**Proteome changes in Escherichia coli secreting human growth hormone via the PhoA signal peptide**

Escherichia coli W3110 Δrha cells expressed human growth hormone fused to the signal peptide of alkaline phosphatase (PhoA), which sends proteins to the periplasm through the Sec translocon. Both producing cells and empty-vector reference cells were induced with 100 µM rhamnose and harvested 16 hours later. Of the four signal peptides tested in the study, this one gave the lowest periplasmic hormone yield.

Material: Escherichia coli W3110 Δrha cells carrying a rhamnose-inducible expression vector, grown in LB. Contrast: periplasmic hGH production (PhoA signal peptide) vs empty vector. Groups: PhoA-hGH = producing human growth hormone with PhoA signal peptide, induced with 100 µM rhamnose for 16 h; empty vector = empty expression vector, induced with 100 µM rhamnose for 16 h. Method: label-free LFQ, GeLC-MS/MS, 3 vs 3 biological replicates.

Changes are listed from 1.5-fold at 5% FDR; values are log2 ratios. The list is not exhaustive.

Of 1182 proteins compared, 153 were higher and 186 lower in “PhoA-hGH” than in “empty vector”.

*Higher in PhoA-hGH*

| gene name | protein name | log2 fold change | replicates agreeing | q |
| --- | --- | --- | --- | --- |
| pspA | Phage shock protein A | +2.9 | 3/3 | 0.001 |
| rimP | Ribosome maturation factor RimP | +2.6 | 2/2 | 0.007 |
| pspB | Phage shock protein B | +2.6 | 2/2 | 0.02 |
| rplT | Large ribosomal subunit protein bL20 | +2.1 | 2/2 | 0.01 |
| lepB | Signal peptidase I | +2.0 | 3/3 | 0.01 |
| mlaF | Intermembrane phospholipid transport system ATP-binding protein MlaF | +1.9 | 3/3 | 0.02 |
| srlD | Sorbitol-6-phosphate 2-dehydrogenase | +1.7 | 3/3 | 0.04 |
| cpxR | Transcriptional regulatory protein CpxR | +1.5 | 3/3 | 0.03 |
| htpG | Chaperone protein HtpG | +1.5 | 3/3 | 0.01 |
| hslV | ATP-dependent protease subunit HslV | +1.5 | 3/3 | 0.01 |
| ppa | Inorganic pyrophosphatase | +1.5 | 2/2 | 0.02 |
| rpsB | Small ribosomal subunit protein uS2 | +1.5 | 3/3 | 0.02 |
| hemY | Protein HemY | +1.4 | 3/3 | 0.01 |
| psd | Phosphatidylserine decarboxylase proenzyme | +1.3 | 3/3 | 0.02 |
| msbA | ATP-dependent lipid A-core flippase | +1.3 | 3/3 | 0.01 |
| yaaA | DNA-binding and peroxide stress resistance protein YaaA | +1.3 | 3/3 | 0.01 |
| pldA | Phospholipase A1 | +1.3 | 3/3 | 0.02 |
| maa | Maltose O-acetyltransferase | +1.3 | 2/2 | 0.02 |
| atpF | ATP synthase subunit b | +1.3 | 2/2 | 0.01 |
| helD | DNA helicase IV | +1.2 | 3/3 | 0.05 |
| corA | Magnesium transport protein CorA | +1.2 | 3/3 | 0.02 |
| gapA | Glyceraldehyde-3-phosphate dehydrogenase A | +1.2 | 3/3 | 0.007 |
| ycgR | Flagellar brake protein YcgR | +1.2 | 3/3 | 0.02 |
| yebE | Inner membrane protein YebE | +1.2 | 3/3 | 0.01 |
| yciT | Uncharacterized HTH-type transcriptional regulator YciT | +1.2 | 3/3 | 0.05 |
| cstA | Peptide transporter CstA | +1.1 | 3/3 | 0.02 |
| moaB | Molybdenum cofactor biosynthesis protein B | +1.1 | 2/2 | 0.02 |
| pntA | NAD(P) transhydrogenase subunit alpha | +1.1 | 3/3 | 0.01 |
| ggaR | HTH-type transcriptional regulator GgaR | +1.1 | 3/3 | 0.02 |
| hemE | Uroporphyrinogen decarboxylase | +1.1 | 3/3 | 0.05 |
| prpB | 2-methylisocitrate lyase | +1.1 | 3/3 | 0.01 |
| thrS | Threonine--tRNA ligase | +1.1 | 3/3 | 0.01 |
| fadI | 3-ketoacyl-CoA thiolase FadI | +1.1 | 3/3 | 0.02 |
| ompW | Outer membrane protein W | +1.1 | 2/2 | 0.02 |
| fabI | Enoyl-[acyl-carrier-protein] reductase [NADH] FabI | +1.1 | 3/3 | 0.007 |
| rlmJ | Ribosomal RNA large subunit methyltransferase J | +1.1 | 3/3 | 0.02 |
| yqjD | Uncharacterized protein YqjD | +1.1 | 2/2 | 0.03 |
| panB | 3-methyl-2-oxobutanoate hydroxymethyltransferase | +1.1 | 3/3 | 0.02 |
| dolP | Outer membrane lipoprotein DolP | +1.1 | 2/2 | 0.02 |
| garR | 2-hydroxy-3-oxopropionate reductase | +1.1 | 3/3 | 0.02 |
| metQ | D-methionine-binding lipoprotein MetQ | +1.0 | 3/3 | 0.02 |
| yjhU | Uncharacterized transcriptional regulator YjhU | +1.0 | 3/3 | 0.01 |
| lptE | LPS-assembly lipoprotein LptE | +1.0 | 2/2 | 0.02 |
| cydA | Cytochrome bd-I ubiquinol oxidase subunit 1 | +1.0 | 3/3 | 0.02 |
| ssb | Single-stranded DNA-binding protein | +1.0 | 2/2 | 0.04 |
| pal | Peptidoglycan-associated lipoprotein | +1.0 | 2/2 | 0.02 |
| sohB | Probable protease SohB | +1.0 | 3/3 | 0.01 |
| pdxJ | Pyridoxine 5'-phosphate synthase | +1.0 | 3/3 | 0.02 |
| osmE | Osmotically-inducible putative lipoprotein OsmE | +1.0 | 2/2 | 0.03 |
| gldA | Glycerol dehydrogenase | +1.0 | 3/3 | 0.03 |
| prpD | 2-methylcitrate dehydratase | +1.0 | 3/3 | 0.02 |
| ykgG | Uncharacterized protein YkgG | +1.0 | 3/3 | 0.03 |
| treB | PTS system trehalose-specific EIIBC component | +1.0 | 3/3 | 0.04 |
| tesB | Acyl-CoA thioesterase 2 | +1.0 | 3/3 | 0.04 |
| proC | Pyrroline-5-carboxylate reductase | +1.0 | 3/3 | 0.01 |
| rdgC | Recombination-associated protein RdgC | +1.0 | 3/3 | 0.03 |
| pfkA | ATP-dependent 6-phosphofructokinase isozyme 1 | +0.9 | 3/3 | 0.01 |
| groEL | Chaperonin GroEL | +0.9 | 3/3 | 0.01 |
| yhiI | Uncharacterized protein YhiI | +0.9 | 3/3 | 0.02 |
| secD | Protein translocase subunit SecD | +0.9 | 3/3 | 0.03 |
| rpsC | Small ribosomal subunit protein uS3 | +0.9 | 3/3 | 0.02 |
| aes | Acetyl esterase | +0.9 | 3/3 | 0.01 |
| rplQ | Large ribosomal subunit protein bL17 | +0.9 | 2/2 | 0.02 |
| tyrS | Tyrosine--tRNA ligase | +0.9 | 3/3 | 0.02 |
| nagB | Glucosamine-6-phosphate deaminase | +0.9 | 3/3 | 0.01 |
| pepA | Cytosol aminopeptidase | +0.9 | 3/3 | 0.04 |
| rplA | Large ribosomal subunit protein uL1 | +0.9 | 3/3 | 0.02 |
| proQ | RNA chaperone ProQ | +0.9 | 3/3 | 0.02 |
| dgoR | Galactonate operon transcriptional repressor | +0.9 | 3/3 | 0.02 |
| ftsH | ATP-dependent zinc metalloprotease FtsH | +0.9 | 3/3 | 0.05 |
| panC | Pantothenate synthetase | +0.8 | 3/3 | 0.02 |
| cysH | Phosphoadenosine 5'-phosphosulfate reductase | +0.8 | 3/3 | 0.04 |
| nlpA | Lipoprotein 28 | +0.8 | 3/3 | 0.03 |
| qorA | Quinone oxidoreductase 1 | +0.8 | 3/3 | 0.03 |
| exuR | Exu regulon transcriptional regulator | +0.8 | 3/3 | 0.05 |
| motB | Motility protein B | +0.8 | 3/3 | 0.04 |
| accD | Acetyl-coenzyme A carboxylase carboxyl transferase subunit beta | +0.8 | 3/3 | 0.02 |
| ydjA | Putative NAD(P)H nitroreductase YdjA | +0.8 | 2/2 | 0.03 |
| ppk | Polyphosphate kinase | +0.8 | 3/3 | 0.04 |
| speB | Agmatinase | +0.8 | 3/3 | 0.03 |
| sucD | Succinate--CoA ligase [ADP-forming] subunit alpha | +0.8 | 3/3 | 0.02 |
| ghrB | Glyoxylate/hydroxypyruvate reductase B | +0.8 | 3/3 | 0.02 |
| rob | Right origin-binding protein | +0.7 | 3/3 | 0.03 |
| trpA | Tryptophan synthase alpha chain | +0.7 | 3/3 | 0.04 |
| ltaE | Low specificity L-threonine aldolase | +0.7 | 3/3 | 0.02 |
| mtlA | PTS system mannitol-specific EIICBA component | +0.7 | 3/3 | 0.02 |
| lsrD | Autoinducer 2 import system permease protein LsrD | +0.7 | 3/3 | 0.02 |
| kilR | Killing protein KilR | +0.7 | 3/3 | 0.04 |
| dnaJ | Chaperone protein DnaJ | +0.7 | 3/3 | 0.03 |
| lepA | Elongation factor 4 | +0.7 | 3/3 | 0.04 |
| atpG | ATP synthase gamma chain | +0.7 | 3/3 | 0.02 |
| glnA | Glutamine synthetase | +0.7 | 3/3 | 0.05 |
| ygiM | Uncharacterized protein YgiM | +0.7 | 2/2 | 0.05 |
| wzyE | Probable ECA polymerase | +0.7 | 3/3 | 0.04 |
| ribD | Riboflavin biosynthesis protein RibD | +0.6 | 3/3 | 0.03 |
| ompF | Outer membrane porin F | +0.6 | 3/3 | 0.04 |
| plsB | Glycerol-3-phosphate acyltransferase | +0.6 | 3/3 | 0.03 |
| cysM | Cysteine synthase B | +0.6 | 3/3 | 0.03 |
| manX | PTS system mannose-specific EIIAB component | +0.6 | 3/3 | 0.04 |
| nuoB | NADH-quinone oxidoreductase subunit B | +0.6 | 3/3 | 0.04 |

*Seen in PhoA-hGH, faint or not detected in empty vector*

| gene | protein | replicates detected |
| --- | --- | --- |
| lolE | Lipoprotein-releasing system transmembrane protein LolE | 3/3 |
| cydB | Cytochrome bd-I ubiquinol oxidase subunit 2 | 3/3 |
| gatC | PTS system galactitol-specific EIIC component | 3/3 |
| rsmA | Ribosomal RNA small subunit methyltransferase A | 3/3 |
| srlE | PTS system glucitol/sorbitol-specific EIIB component | 3/3 |
| nanM | N-acetylneuraminate epimerase | 3/3 |
| pyrD | Dihydroorotate dehydrogenase (quinone) | 3/3 |
| acrB | Multidrug efflux pump subunit AcrB | 3/3 |
| aas | Bifunctional protein Aas | 3/3 |
| rnt | Ribonuclease T | 3/3 |
| frdB | Fumarate reductase iron-sulfur subunit | 3/3 |
| truB | tRNA pseudouridine synthase B | 3/3 |
| recJ | Single-stranded-DNA-specific exonuclease RecJ | 3/3 |
| udk | Uridine kinase | 3/3 |
| lpxC | UDP-3-O-acyl-N-acetylglucosamine deacetylase | 3/3 |
| mhpR | DNA-binding transcriptional activator MhpR | 3/3 |
| ilvI | Acetolactate synthase isozyme 3 large subunit | 3/3 |
| oppB | Oligopeptide transport system permease protein OppB | 3/3 |
| minC | Septum site-determining protein MinC | 3/3 |
| nlpE | Lipoprotein NlpE | 3/3 |
| exbB | Biopolymer transport protein ExbB | 3/3 |
| mnmG | tRNA uridine 5-carboxymethylaminomethyl modification enzyme MnmG | 3/3 |
| waaY | Lipopolysaccharide core heptose(II) kinase WaaY | 3/3 |
| ytfB | Cell division protein YtfB | 3/3 |
| ulaR | HTH-type transcriptional regulator UlaR | 3/3 |
| zntA | Zinc/cadmium/lead-transporting P-type ATPase | 3/3 |
| mazG | Nucleoside triphosphate pyrophosphohydrolase | 3/3 |
| xynR | HTH-type transcriptional regulator XynR | 3/3 |
| malY | Protein MalY | 3/3 |
| djlA | Co-chaperone protein DjlA | 3/3 |
| ilvC | Ketol-acid reductoisomerase (NADP(+)) | 3/3 |
| argI | Ornithine carbamoyltransferase subunit I | 3/3 |
| dapE | Succinyl-diaminopimelate desuccinylase | 3/3 |
| mngR | Mannosyl-D-glycerate transport/metabolism system repressor MngR | 3/3 |
| lolC | Lipoprotein-releasing system transmembrane protein LolC | 3/3 |
| deoR | Deoxyribose operon repressor | 3/3 |
| rluD | Ribosomal large subunit pseudouridine synthase D | 3/3 |
| fetA | Probable iron export ATP-binding protein FetA | 3/3 |
| mreC | Cell shape-determining protein MreC | 3/3 |
| gsiA | Glutathione import ATP-binding protein GsiA | 3/3 |
| codA | Cytosine deaminase | 3/3 |
| yraR | Putative NAD(P)-binding protein YraR | 3/3 |
| sapF | Putrescine export system ATP-binding protein SapF | 3/3 |
| tsaB | tRNA threonylcarbamoyladenosine biosynthesis protein TsaB | 3/3 |
| galM | Aldose 1-epimerase | 3/3 |
| uidA | Beta-glucuronidase | 3/3 |
| ubiB | Probable protein kinase UbiB | 3/3 |
| tcdA | tRNA threonylcarbamoyladenosine dehydratase | 3/3 |
| ugpC | sn-glycerol-3-phosphate import ATP-binding protein UgpC | 3/3 |
| rbbA | Ribosome-associated ATPase | 3/3 |
| fsaB | Fructose-6-phosphate aldolase 2 | 3/3 |
| garD | Galactarate dehydratase (L-threo-forming) | 3/3 |
| rlhA | 23S rRNA 5-hydroxycytidine C2501 synthase | 3/3 |

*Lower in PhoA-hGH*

| gene | protein | log2 fold change | replicates agreeing | q |
| --- | --- | --- | --- | --- |
| rbsB | Ribose import binding protein RbsB | -4.2 | 3/3 | 0.004 |
| mglB | D-galactose/methyl-galactoside binding periplasmic protein MglB | -4.0 | 3/3 | 0.004 |
| tcyJ | L-cystine-binding protein TcyJ | -3.9 | 3/3 | 0.001 |
| glnH | Glutamine-binding periplasmic protein | -3.5 | 3/3 | 0.001 |
| uspA | Universal stress protein A | -3.3 | 2/2 | 0.01 |
| yebC | Probable transcriptional regulatory protein YebC | -3.2 | 3/3 | 0.007 |
| tpx | Thiol peroxidase | -3.1 | 2/2 | 0.01 |
| ybeL | Uncharacterized protein YbeL | -2.6 | 2/2 | 0.02 |
| rhaR | HTH-type transcriptional activator RhaR | -2.5 | 3/3 | 0.001 |
| yhbS | Uncharacterized N-acetyltransferase YhbS | -2.5 | 2/2 | 0.03 |
| erpA | Iron-sulfur cluster insertion protein ErpA | -2.5 | 2/2 | 0.02 |
| manA | Mannose-6-phosphate isomerase | -2.4 | 2/2 | 0.02 |
| argT | Lysine/arginine/ornithine-binding periplasmic protein | -2.4 | 3/3 | 0.001 |
| fldA | Flavodoxin 1 | -2.3 | 2/2 | 0.02 |
| minE | Cell division topological specificity factor | -2.3 | 2/2 | 0.05 |
| bcp | Peroxiredoxin Bcp | -2.3 | 2/2 | 0.004 |
| frr | Ribosome-recycling factor | -2.3 | 2/2 | 0.02 |
| tsaE | tRNA threonylcarbamoyladenosine biosynthesis protein TsaE | -2.2 | 2/2 | 0.01 |
| deoB | Phosphopentomutase | -2.2 | 3/3 | 0.02 |
| cysP | Thiosulfate-binding protein | -2.1 | 2/2 | 0.02 |
| sodA | Superoxide dismutase [Mn] | -2.1 | 3/3 | 0.05 |
| gltI | Glutamate/aspartate import solute-binding protein | -2.1 | 3/3 | 0.01 |
| narL | Nitrate/nitrite response regulator protein NarL | -2.1 | 3/3 | 0.001 |
| eco | Ecotin | -2.0 | 2/2 | 0.02 |
| deoC | Deoxyribose-phosphate aldolase | -1.9 | 3/3 | 0.01 |
| fur | Ferric uptake regulation protein | -1.9 | 3/3 | 0.01 |
| ygeY | Uncharacterized protein YgeY | -1.9 | 3/3 | 0.02 |
| rpmD | Large ribosomal subunit protein uL30 | -1.9 | 2/2 | 0.03 |
| ridA | 2-iminobutanoate/2-iminopropanoate deaminase | -1.9 | 2/2 | 0.02 |
| fliC | Flagellin | -1.9 | 3/3 | 0.02 |
| cspD | Cold shock-like protein CspD | -1.8 | 2/2 | 0.02 |
| potD | Spermidine/putrescine-binding periplasmic protein | -1.8 | 2/2 | 0.05 |
| fdhE | Protein FdhE | -1.8 | 3/3 | 0.03 |
| nadC | Nicotinate-nucleotide pyrophosphorylase [carboxylating] | -1.8 | 3/3 | 0.02 |
| adk | Adenylate kinase | -1.7 | 3/3 | 0.02 |
| crr | PTS system glucose-specific EIIA component | -1.7 | 2/2 | 0.01 |
| malE | Maltose/maltodextrin-binding periplasmic protein | -1.7 | 3/3 | 0.04 |
| rcsB | Transcriptional regulatory protein RcsB | -1.7 | 3/3 | 0.02 |
| rbsK | Ribokinase | -1.7 | 3/3 | 0.02 |
| uspG | Universal stress protein UP12 | -1.7 | 2/2 | 0.02 |
| ybaY | Uncharacterized lipoprotein YbaY | -1.6 | 2/2 | 0.04 |
| yhjG | AsmA family protein YhjG | -1.5 | 3/3 | 0.006 |
| ybhS | Probable multidrug ABC transporter permease YbhS | -1.5 | 3/3 | 0.01 |
| agp | Glucose-1-phosphatase | -1.5 | 3/3 | 0.02 |
| slyD | FKBP-type peptidyl-prolyl cis-trans isomerase SlyD | -1.5 | 3/3 | 0.01 |
| yniA | Probable ketoamine kinase YniA | -1.4 | 3/3 | 0.05 |
| rlmE | Ribosomal RNA large subunit methyltransferase E | -1.4 | 3/3 | 0.01 |
| mlc | DNA-binding transcriptional repressor Mlc | -1.4 | 3/3 | 0.02 |
| def | Peptide deformylase | -1.4 | 2/2 | 0.02 |
| tsaD | tRNA N6-adenosine threonylcarbamoyltransferase | -1.4 | 2/2 | 0.03 |
| yahK | Aldehyde reductase YahK | -1.4 | 3/3 | 0.02 |
| ihfA | Integration host factor subunit alpha | -1.4 | 2/2 | 0.01 |
| cheW | Chemotaxis protein CheW | -1.3 | 2/2 | 0.03 |
| tolB | Tol-Pal system protein TolB | -1.3 | 2/2 | 0.02 |
| pgl | 6-phosphogluconolactonase | -1.3 | 2/2 | 0.01 |
| rlmF | Ribosomal RNA large subunit methyltransferase F | -1.3 | 3/3 | 0.02 |
| puuD | Gamma-glutamyl-gamma-aminobutyrate hydrolase PuuD | -1.2 | 2/2 | 0.03 |
| uvrD | DNA helicase II | -1.2 | 3/3 | 0.01 |
| dppD | Dipeptide transport ATP-binding protein DppD | -1.2 | 3/3 | 0.04 |
| yajQ | Nucleotide-binding protein YajQ | -1.2 | 2/2 | 0.02 |
| nagA | N-acetylglucosamine-6-phosphate deacetylase | -1.2 | 3/3 | 0.02 |
| sspB | Stringent starvation protein B | -1.2 | 3/3 | 0.01 |
| holD | DNA polymerase III subunit psi | -1.2 | 2/2 | 0.05 |
| ddlA | D-alanine--D-alanine ligase A | -1.1 | 3/3 | 0.02 |
| malM | Maltose operon periplasmic protein | -1.1 | 3/3 | 0.03 |
| astC | Succinylornithine transaminase | -1.1 | 3/3 | 0.02 |
| ylaC | Inner membrane protein YlaC | -1.1 | 2/2 | 0.02 |
| rlmI | Ribosomal RNA large subunit methyltransferase I | -1.1 | 3/3 | 0.04 |
| yajL | Protein/nucleic acid deglycase 3 | -1.1 | 2/2 | 0.03 |
| ygfB | UPF0149 protein YgfB | -1.1 | 3/3 | 0.05 |
| dxs | 1-deoxy-D-xylulose-5-phosphate synthase | -1.1 | 3/3 | 0.01 |
| ygdI | Uncharacterized lipoprotein YgdI | -1.1 | 2/2 | 0.03 |
| iscA | Iron-binding protein IscA | -1.0 | 2/2 | 0.02 |
| metL | Bifunctional aspartokinase/homoserine dehydrogenase 2 | -1.0 | 3/3 | 0.02 |
| dnaG | DNA primase | -1.0 | 3/3 | 0.01 |
| pncC | Nicotinamide-nucleotide amidohydrolase PncC | -1.0 | 2/2 | 0.04 |
| folX | Dihydroneopterin triphosphate 2'-epimerase | -1.0 | 2/2 | 0.03 |
| glpR | Glycerol-3-phosphate regulon repressor | -1.0 | 3/3 | 0.03 |
| efp | Elongation factor P | -1.0 | 2/2 | 0.04 |
| thrC | Threonine synthase | -1.0 | 3/3 | 0.04 |
| yajO | 1-deoxyxylulose-5-phosphate synthase YajO | -0.9 | 3/3 | 0.02 |
| ackA | Acetate kinase | -0.9 | 3/3 | 0.01 |
| tap | Methyl-accepting chemotaxis protein IV | -0.9 | 3/3 | 0.02 |
| clpX | ATP-dependent Clp protease ATP-binding subunit ClpX | -0.9 | 3/3 | 0.04 |
| yjaG | Uncharacterized protein YjaG | -0.9 | 3/3 | 0.04 |
| flu | Antigen 43 | -0.8 | 3/3 | 0.03 |
| ygeW | Putative carbamoyltransferase YgeW | -0.8 | 3/3 | 0.04 |
| slyA | Transcriptional regulator SlyA | -0.8 | 2/2 | 0.03 |
| ydhF | Oxidoreductase YdhF | -0.7 | 3/3 | 0.05 |
| xdhD | Probable hypoxanthine oxidase XdhD | -0.7 | 3/3 | 0.03 |
| hybC | Hydrogenase-2 large chain | -0.7 | 3/3 | 0.03 |
| apt | Adenine phosphoribosyltransferase | -0.7 | 3/3 | 0.04 |
| wbbK | Putative glycosyltransferase WbbK | -0.7 | 3/3 | 0.04 |
| yhgF | Protein YhgF | -0.6 | 3/3 | 0.04 |
| ftsY | Signal recognition particle receptor FtsY | -0.6 | 3/3 | 0.03 |
| rnb | Exoribonuclease 2 | -0.6 | 3/3 | 0.03 |

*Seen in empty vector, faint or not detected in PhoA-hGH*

| symbol | description | replicates detected |
| --- | --- | --- |
| cheZ | Protein phosphatase CheZ | 3/3 |
| yeiP | Elongation factor P-like protein | 3/3 |
| msrC | Free methionine-R-sulfoxide reductase | 3/3 |
| zapB | Cell division protein ZapB | 3/3 |
| grxB | Glutaredoxin 2 | 3/3 |
| ydcS | Bifunctional polyhydroxybutyrate synthase / ABC transporter periplasmic binding protein | 3/3 |
| trxA | Thioredoxin 1 | 3/3 |
| osmC | Peroxiredoxin OsmC | 3/3 |
| fliA | RNA polymerase sigma factor FliA | 3/3 |
| ybaK | Cys-tRNA(Pro)/Cys-tRNA(Cys) deacylase YbaK | 3/3 |
| argH | Argininosuccinate lyase | 3/3 |
| rsd | Regulator of sigma D | 3/3 |
| ygiN | Probable quinol monooxygenase YgiN | 3/3 |
| modA | Molybdate-binding protein ModA | 3/3 |
| hisJ | Histidine-binding periplasmic protein | 3/3 |
| fre | NAD(P)H-flavin reductase | 3/3 |
| ytfQ | Galactofuranose-binding protein YtfQ | 3/3 |
| ppiB | Peptidyl-prolyl cis-trans isomerase B | 3/3 |
| ugpB | sn-glycerol-3-phosphate-binding periplasmic protein UgpB | 3/3 |
| dksA | RNA polymerase-binding transcription factor DksA | 3/3 |
| jayE | Putative protein JayE | 3/3 |
| yeeN | Probable transcriptional regulatory protein YeeN | 3/3 |
| bamE | Outer membrane protein assembly factor BamE | 3/3 |
| nikR | Nickel-responsive regulator | 3/3 |
| osmY | Osmotically-inducible protein Y | 3/3 |
| mmuM | Homocysteine S-methyltransferase | 3/3 |
| gatA | PTS system galactitol-specific EIIA component | 3/3 |
| araF | L-arabinose-binding periplasmic protein | 3/3 |
| aroD | 3-dehydroquinate dehydratase | 3/3 |
| artI | Putative ABC transporter arginine-binding protein 2 | 3/3 |
| grxD | Glutaredoxin 4 | 3/3 |
| fliI | Flagellum-specific ATP synthase | 3/3 |
| astE | Succinylglutamate desuccinylase | 3/3 |
| crl | Sigma factor-binding protein Crl | 3/3 |
| znuA | High-affinity zinc uptake system protein ZnuA | 3/3 |
| hinT | Purine nucleoside phosphoramidase | 3/3 |
| gloB | Hydroxyacylglutathione hydrolase GloB | 3/3 |
| ydeN | Uncharacterized sulfatase YdeN | 3/3 |
| actP | Cation/acetate symporter ActP | 3/3 |
| ydhQ | Protein YdhQ | 3/3 |
| sdaB | L-serine dehydratase 2 | 3/3 |
| ydcF | Protein YdcF | 3/3 |
| ygdG | Flap endonuclease Xni | 3/3 |
| alaA | Glutamate-pyruvate aminotransferase AlaA | 3/3 |
| sbp | Sulfate-binding protein | 3/3 |
| mtlD | Mannitol-1-phosphate 5-dehydrogenase | 3/3 |
| yrfF | Putative membrane protein IgaA homolog | 3/3 |
| cheY | Chemotaxis protein CheY | 3/3 |
| mprA | Transcriptional repressor MprA | 3/3 |
| xylF | D-xylose-binding periplasmic protein | 3/3 |
| pdxY | Pyridoxal kinase PdxY | 3/3 |
| ydhR | Putative monooxygenase YdhR | 3/3 |
| serB | Phosphoserine phosphatase | 3/3 |
| dnaA | Chromosomal replication initiator protein DnaA | 3/3 |
| cutC | PF03932 family protein CutC | 3/3 |
| mnmE | tRNA modification GTPase MnmE | 3/3 |
| ldcA | Murein tetrapeptide carboxypeptidase | 3/3 |
| aroK | Shikimate kinase 1 | 3/3 |
| ppnP | Pyrimidine/purine nucleoside phosphorylase | 3/3 |
| pyrF | Orotidine 5'-phosphate decarboxylase | 3/3 |
| ymdB | O-acetyl-ADP-ribose deacetylase | 3/3 |
| metB | Cystathionine gamma-synthase | 3/3 |
| pstS | Phosphate-binding protein PstS | 3/3 |
| eptB | Kdo(2)-lipid A phosphoethanolamine 7''-transferase | 3/3 |
| ttcA | tRNA-cytidine(32) 2-sulfurtransferase | 3/3 |
| flgM | Negative regulator of flagellin synthesis | 3/3 |
| xylA | Xylose isomerase | 3/3 |
| entF | Enterobactin synthase component F | 3/3 |
| ilvN | Acetolactate synthase isozyme 1 small subunit | 3/3 |
| baeR | Transcriptional regulatory protein BaeR | 3/3 |
| miaA | tRNA dimethylallyltransferase | 3/3 |
| zntR | HTH-type transcriptional regulator ZntR | 3/3 |
| ycjG | L-Ala-D/L-Glu epimerase | 3/3 |
| prfA | Peptide chain release factor RF1 | 3/3 |
| dmlA | D-malate dehydrogenase [decarboxylating] | 3/3 |
| waaG | Lipopolysaccharide glucosyltransferase WaaG | 3/3 |
| ypfJ | Uncharacterized protein YpfJ | 3/3 |
| lsrK | Autoinducer-2 kinase | 3/3 |
| psuG | Pseudouridine-5'-phosphate glycosidase | 3/3 |
| msrB | Peptide methionine sulfoxide reductase MsrB | 3/3 |
| cytR | HTH-type transcriptional repressor CytR | 3/3 |
| lacI | Lactose operon repressor | 3/3 |
| rpmF | Large ribosomal subunit protein bL32 | 3/3 |
| uxaA | Altronate dehydratase | 3/3 |
| folC | Dihydrofolate synthase/folylpolyglutamate synthase | 3/3 |
| lpxK | Tetraacyldisaccharide 4'-kinase | 3/3 |
| yfhG | Uncharacterized protein YfhG | 3/3 |
| ybcH | Uncharacterized protein YbcH | 3/3 |
| lptG | Lipopolysaccharide export system permease protein LptG | 3/3 |
| tamA | Translocation and assembly module subunit TamA | 3/3 |

Phage shock proteins PspA and PspB and signal peptidase LepB rise here. Periplasmic binding proteins RbsB, MglB, TcyJ, GlnH and ArgT fall. Redox enzymes such as thiol peroxidase, Bcp and SodA are also lower, and thioredoxin 1 was not detected in producing cells.